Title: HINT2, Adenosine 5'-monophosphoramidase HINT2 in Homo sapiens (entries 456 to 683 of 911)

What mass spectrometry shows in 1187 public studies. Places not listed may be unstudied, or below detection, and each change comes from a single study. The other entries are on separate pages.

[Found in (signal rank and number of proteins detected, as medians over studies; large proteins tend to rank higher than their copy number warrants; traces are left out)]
intracellular in epithelial cells (Pseudomonas aeruginosa with Homo sapiens); no. 1800 of 4200 (1 study)
BT-20 cells; no. 2200 of 6000 (2 studies, 760 to 3600)
LM3 cells; no. 2000 of 5300 (1 study)
valve interstitial cells; no. 2400 of 7600 (1 study)
THP-1 cells (Homo sapiens with Mycobacterium marinum); no. 1600 of 3100 (1 study)
T-ALL cells; no. 2000 of 4800 (2 studies, 1300 to 2600)
RPE1 cells; no. 1700 of 3800 (4 studies, 840 to 2200)
A1847 cells; no. 1900 of 4400 (1 study)
SKM-1 cells; no. 2200 of 6000 (1 study)
head and neck squamous cell carcinoma tumor; no. 2700 of 9200 (1 study)
A549-hACE2 cells; no. 2300 of 6700 (1 study)
SW48 cells; no. 1700 of 3400 (1 study)
macrophages; no. 1800 of 3900 (1 study)
MIA PaCa-2 cells; no. 2200 of 6100 (8 studies, middle half 1900 to 3100)
A-498 cells; no. 2100 of 5300 (2 studies, 1700 to 2500)
neuroblastoma cells; no. 1800 of 3800 (1 study)
ChiPS4 cells; no. 1800 of 3900 (1 study)
A549-hACE2 cells (Homo sapiens with Severe acute respiratory syndrome coronavirus 2); no. 2400 of 6700 (1 study)
sputum; no. 1500 of 2600 (1 study)
epidermis of skin equivalent; no. 1700 of 3700 (1 study)
olfactory neuroepithelial cells; no. 1600 of 2900 (1 study)
Kasumi-1 cells; no. 1900 of 4500 (3 studies, 930 to 2100)
iPSC-derived dopaminergic neurons; no. 2700 of 8800 (1 study)
circulating osteoprogenitor cells; no. 1500 of 2900 (1 study)
OV81.2 cells; no. 2500 of 7200 (1 study)
astrocytes (Homo sapiens with Severe acute respiratory syndrome coronavirus 2); no. 2200 of 5600 (1 study)
tumor; no. 2300 of 6200 (1 study)
infrarenal aorta; no. 1400 of 2300 (1 study)
QBI-293 cells; no. 2400 of 7000 (1 study)
brain endothelial cells; no. 2700 of 8500 (1 study)
HCT116 cells; no. 2200 of 5600 (28 studies, middle half 1400 to 2700)
iPSC-derived astrocytes (Homo sapiens with JC polyomavirus); no. 2500 of 7600 (1 study)
SK-HEP-1 cells; no. 1800 of 3600 (1 study)
type 1 skeletal muscle fibers; no. 1300 of 1900 (1 study)
OCI-AML2 cells; no. 2100 of 5200 (2 studies, 1300 to 3000)
KG-1 cells; no. 2300 of 6000 (1 study)
RT-112 cells; no. 1500 of 2600 (1 study)
RPTEC/TERT1 cells; no. 1900 of 4000 (1 study)
Mast97 cells; no. 2800 of 8700 (1 study)
CFPAC-1 cells; no. 1400 of 2300 (1 study)
cancer cell lines; no. 2500 of 6900 (2 studies, 2000 to 2900)
OVCAR-8 cells; no. 2300 of 6000 (1 study)
PL45 cells; no. 1500 of 2500 (1 study)
WPMY-1 cells; no. 1600 of 3100 (1 study)
MAST109 cells; no. 2800 of 8700 (1 study)
MDA-MB-468 cells; no. 2200 of 5600 (5 studies, 1000 to 3800)
foreskin fibroblasts; no. 1600 of 3000 (3 studies, 1500 to 3200)
T-REx-293 cells; no. 2500 of 7100 (2 studies, 1500 to 3600)
Ewing sarcoma xenograft tumors (Homo sapiens with Mus musculus); no. 2200 of 5600 (1 study)
A549 cells (Homo sapiens with Influenza B virus); no. 2200 of 5300 (1 study)
BJ-5ta cells; no. 2400 of 6400 (1 study)
AC16 cells (Homo sapiens with Severe acute respiratory syndrome coronavirus 2); no. 2000 of 4400 (1 study)
Expi293F cells; no. 1800 of 3400 (1 study)
liver endothelial cells; no. 2800 of 8400 (1 study)
RPMI-8226 cells; no. 2100 of 4900 (3 studies, 590 to 3300)
small airway; no. 1600 of 2600 (1 study)
GP2d cells; no. 2400 of 6200 (1 study)
LS180 cells; no. 3200 of 11000 (1 study)
bone marrow mesenchymal stem cells; no. 1600 of 2900 (2 studies, 860 to 2400)
LN-229 cells; no. 1600 of 2900 (1 study)
EA.hy926 cells; no. 2700 of 7900 (2 studies)
AML blasts; no. 2300 of 5800 (2 studies, 1300 to 3300)
OCI cells; no. 1600 of 2900 (1 study)
OCI-AML3 cells; no. 2000 of 4300 (3 studies, 1000 to 2400)
hTERT RPE-1 cells; no. 2600 of 7100 (3 studies, 2300 to 3600)
NB1 cells; no. 2800 of 8300 (2 studies, 1900 to 3700)
aortic endothelial cells; no. 2400 of 6100 (2 studies, 2400 to 2500)
frontal lobe; no. 1700 of 3000 (1 study)
T47D cells; no. 1900 of 3800 (7 studies, 600 to 3600)
pancreatic tumor epithelium; no. 1700 of 3200 (1 study)
SW1990 cells; no. 2600 of 7000 (1 study)
BT40 cells; no. 2100 of 4600 (1 study)
astrocytes; no. 2000 of 4000 (3 studies, 1100 to 2600)
SNU-423 cells; no. 2500 of 6600 (1 study)
metastatic pancreatic ductal adenocarcinoma tumor; no. 2600 of 7000 (1 study)
MCF10A cells; no. 1800 of 3400 (9 studies, middle half 1600 to 2100)
pancreatic stroma; no. 1400 of 2000 (1 study)
neural stem cells; no. 2900 of 8400 (2 studies, 2200 to 3500)
Purkinje cells; no. 1800 of 3400 (1 study)
diffuse intrinsic pontine glioma cells; no. 1800 of 3300 (1 study)
A375R cells; no. 2400 of 5600 (1 study)
HAP1 cells; no. 2700 of 7100 (8 studies, middle half 2200 to 3700)
oral squamous cell carcinoma; no. 2100 of 4600 (1 study)
tumor pericytes; no. 2400 of 5600 (1 study)
SNU-C5 cells (Homo sapiens with Escherichia coli); no. 3000 of 9100 (1 study)
SUM159PT cells; no. 2300 of 5500 (3 studies, 2100 to 4900)
vertebra; no. 2400 of 5700 (1 study)
skin fibroblasts; no. 1900 of 3800 (7 studies, 1300 to 2800)
myoblasts; no. 1600 of 2700 (2 studies, 1200 to 2100)
adipose tissue mast cells; no. 1700 of 3000 (1 study)
HK-2 cells (Homo sapiens with Severe acute respiratory syndrome coronavirus 2); no. 2100 of 4300 (1 study)
N/TERT keratinocytes; no. 2200 of 4700 (1 study)
cultured breast cell line; no. 2700 of 6900 (1 study)
carotid atherosclerotic plaque; no. 1800 of 3000 (2 studies, 1000 to 2500)
UM-UC-3 cells; no. 2100 of 4100 (2 studies, 1400 to 2700)
SW480 and SW620 cells; no. 1900 of 3700 (1 study)
breast cell lines; no. 1600 of 2300 (1 study)
AC16 cells; no. 2600 of 6500 (2 studies, 2100 to 3000)
ARPE-19 cells; no. 2900 of 8300 (1 study)
Mono-Mac-6 cells; no. 2500 of 6000 (1 study)
SW620 cells; no. 2600 of 6500 (5 studies, 790 to 4300)
fibroblasts (Homo sapiens with human cytomegalovirus); no. 2600 of 6600 (1 study)
HEK293A cells; no. 2100 of 4400 (1 study)
blood outgrowth endothelial cells; no. 2900 of 8300 (1 study)
mesenchymal stem cells; no. 2300 of 5100 (4 studies, 1400 to 2800)
luminal progenitor cells; no. 2500 of 5800 (1 study)
SNU-C5 cells; no. 2900 of 8000 (1 study)
myospheres; no. 1600 of 2500 (1 study)
HL-60 cells; no. 2400 of 5700 (3 studies, 2000 to 2600)
293T cells (Homo sapiens with Severe acute respiratory syndrome coronavirus 2); no. 2800 of 7600 (1 study)
cortical neurons; no. 1500 of 2200 (1 study)
HSC-6 cells; no. 1800 of 3200 (1 study)
PNT1A cells; no. 2400 of 5300 (1 study)
colorectal adenoma; no. 2400 of 5200 (2 studies, 2000 to 2700)
embryoid bodies; no. 2800 of 7200 (1 study)
induced pluripotent stem cells; no. 2800 of 7500 (16 studies, middle half 2000 to 3500)
double-positive cells; no. 2500 of 5800 (1 study)
U1 cells (Homo sapiens with Human immunodeficiency virus 1); no. 2600 of 6400 (1 study)
T2 cells; no. 2300 of 4700 (1 study)
SCC-25 cells; no. 1900 of 3300 (1 study)
neurons; no. 2500 of 5800 (1 study)
HPDE cells; no. 1700 of 2500 (1 study)
fibroblasts; no. 2700 of 6800 (5 studies, 2000 to 4400)
colon submucosa/wall; no. 1800 of 3000 (1 study)
bone marrow mesenchymal progenitor cells; no. 2000 of 3500 (1 study)
bile duct; no. 2300 of 4600 (1 study)
honeycomb cyst airway; no. 2000 of 3500 (1 study)
NCI-H838 cells; no. 1900 of 3100 (1 study)
blood neutrophils; no. 2100 of 4000 (1 study)
cartilage chondrocytes; no. 1900 of 3100 (1 study)
epithelium overlying fibroblastic foci; no. 1700 of 2500 (1 study)
astrocytes (Homo sapiens with Human immunodeficiency virus 1 with Severe acute respiratory syndrome coronavirus 2); no. 2500 of 5600 (1 study)
SET-2 cells; no. 2600 of 5900 (1 study)
BT-474 cells; no. 2600 of 5800 (4 studies, 1800 to 3200)
iPSC-derived neuronal cells; no. 3000 of 7600 (1 study)
mitral valve; no. 1900 of 3000 (1 study)
skin mast cells; no. 1900 of 2900 (1 study)
KG-1a cells; no. 2700 of 6000 (1 study)
SF188 cells; no. 1800 of 2800 (1 study)
DAOY cells; no. 2700 of 5900 (2 studies, 2500 to 2800)
adipose-derived stem cells; no. 1900 of 3100 (1 study)
cervical squamous cell carcinoma cells; no. 2800 of 6300 (1 study)
K562 cells; no. 2700 of 6000 (18 studies, middle half 2200 to 3300)
Hs 578T cells; no. 2600 of 5600 (2 studies, 1900 to 3300)
RC-K8 cells; no. 3100 of 7800 (1 study)
A431/CCKBR cells; no. 2100 of 3500 (1 study)
iPSC-derived neural cells; no. 3200 of 8300 (1 study)
U937 cells; no. 2600 of 5400 (6 studies, 750 to 4000)
ovarian carcinoma; no. 2400 of 4400 (1 study)
pancreatic stellate cells; no. 2300 of 4200 (1 study)
C-28/I2 cells; no. 2200 of 3800 (1 study)
EOL-1 cells; no. 2800 of 5900 (1 study)
UPMM3 cells; no. 2100 of 3200 (1 study)
pluripotent stem cells; no. 2700 of 5600 (1 study)
GSC456 glioblastoma stem cells; no. 3000 of 7000 (1 study)
coronary artery smooth muscle cells; no. 2200 of 3600 (2 studies, 2000 to 2300)
AGS cells; no. 2600 of 5300 (3 studies, 2100 to 3300)
bronchial epithelial cells; no. 2500 of 4600 (2 studies, 1900 to 3100)
urothelial tumoroids; no. 2300 of 3800 (1 study)
KCNR cells; no. 3400 of 8700 (1 study)
BxPC-3 cells; no. 2100 of 3300 (3 studies, 1500 to 2100)
HPNE cells; no. 2600 of 4900 (1 study)
NCI-H929 cells; no. 3400 of 8500 (1 study)
bronchial epithelial cells (Homo sapiens with Severe acute respiratory syndrome-related coronavirus); no. 2700 of 5400 (1 study)
THP-1 macrophages (Homo sapiens with Vaccinia virus); no. 3200 of 7200 (1 study)
OKF6/TERT1 cells; no. 2400 of 4100 (1 study)
skull; no. 2700 of 5100 (1 study)
THP-1 cells (Homo sapiens with Semliki Forest virus); no. 2600 of 4900 (1 study)
trophectoderm stem cells; no. 2100 of 3000 (1 study)
KBM-7 cells; no. 3300 of 7500 (1 study)
451Lu cells; no. 2400 of 4000 (1 study)
1BR3-hTERT cells; no. 3200 of 7400 (1 study)
CHME3 cells; no. 2300 of 3800 (1 study)
SIG-M5 cells; no. 2900 of 5800 (1 study)
iPSC-derived microglia; no. 3100 of 6700 (2 studies, 1900 to 4300)
NCI-H1975 cells; no. 2800 of 5500 (2 studies, 2100 to 3600)
endothelial cells; no. 2500 of 4300 (1 study)
OCI-Ly1 cells; no. 3400 of 7900 (1 study)
1321N1 cells; no. 4000 of 11000 (1 study)
PLB-985 cells; no. 3000 of 5900 (1 study)
pelvis; no. 2800 of 5400 (1 study)
HaCaT cells (Homo sapiens with Human alphaherpesvirus 1); no. 3100 of 6600 (1 study)
cultured adipocytes; no. 3000 of 6000 (1 study)
temporal cortex; no. 2800 of 5300 (1 study)
cholangiocytes; no. 3400 of 7500 (1 study)
bronchial epithelial cells (Homo sapiens with Severe acute respiratory syndrome coronavirus 2); no. 2800 of 5400 (1 study)
K029A cells; no. 3200 of 6600 (1 study)
brain microvascular endothelial cells; no. 3200 of 6500 (2 studies, 3000 to 3300)
myoblasts (Homo sapiens with Zika virus); no. 2200 of 3300 (1 study)
SK-MEL-147 cells; no. 3500 of 8000 (1 study)
testis; no. 3000 of 5700 (1 study)
RCC4 cells; no. 3100 of 6300 (1 study)
ECRF24 cells; no. 2300 of 3300 (1 study)
JHOC-5 cells; no. 2800 of 5100 (1 study)
Caki-2 cells; no. 2200 of 3300 (1 study)
stem cell-derived cardiomyocyte aggregates; no. 2500 of 4000 (1 study)
urothelial tumor cells; no. 2400 of 3700 (1 study)
SiHa cells (Homo sapiens with Human papillomavirus type 16); no. 2500 of 3900 (1 study)
BLM cells; no. 3600 of 7700 (1 study)
NALM-6 cells; no. 3700 of 8100 (1 study)
MRC-5 cells; no. 3200 of 5900 (1 study)
NB4 cells; no. 2900 of 4900 (2 studies, 1900 to 3900)
KM12C cells; no. 3500 of 6800 (1 study)
KM12SM cells; no. 3500 of 6700 (1 study)
MRC-5 cells (Homo sapiens with Simian adenovirus Y25 with Severe acute respiratory syndrome coronavirus 2); no. 3300 of 5900 (1 study)
H9 embryonic stem cells; no. 2900 of 4600 (1 study)
MD55A3 cells; no. 3700 of 7700 (1 study)
HFFF-TERT fibroblasts (Homo sapiens with Human betaherpesvirus 5); no. 3600 of 7000 (2 studies, 2900 to 4200)
HFFF2 cells (Homo sapiens with Human betaherpesvirus 5); no. 3500 of 6800 (1 study)
BT-549 cells; no. 3000 of 4800 (3 studies, 880 to 3700)
PL-21 cells; no. 3300 of 5700 (1 study)
RKO cells; no. 3500 of 6600 (4 studies, 2400 to 4300)
LM2 cells; no. 3700 of 7400 (1 study)
iPSC-derived retinal pigment epithelium; no. 3800 of 7600 (1 study)
A673 cells; no. 3500 of 6300 (1 study)
cancer-associated fibroblasts; no. 3600 of 6700 (2 studies, 3300 to 3800)
fibroblasts (Homo sapiens with Human betaherpesvirus 5); no. 3600 of 6900 (1 study)
UT-7 cells; no. 3400 of 5900 (1 study)
kidney tubular epithelial cells; no. 4300 of 9200 (1 study)
A549 cells (Homo sapiens with Simian adenovirus Y25 with Severe acute respiratory syndrome coronavirus 2); no. 3600 of 6400 (1 study)
iPSC-derived cardiomyocyte differentiation culture; no. 3000 of 4400 (1 study)
JJN-3 cells; no. 4200 of 8400 (1 study)
retinal pigment epithelium; no. 3900 of 7100 (1 study)
MCF7 and T47D cells; no. 4000 of 7400 (1 study)
EGI-1 cells; no. 3600 of 5800 (1 study)
pleura; no. 3500 of 5500 (1 study)
perirhinal cortex; no. 3300 of 4900 (1 study)
ovarian clear cell carcinoma cells; no. 3700 of 6100 (1 study)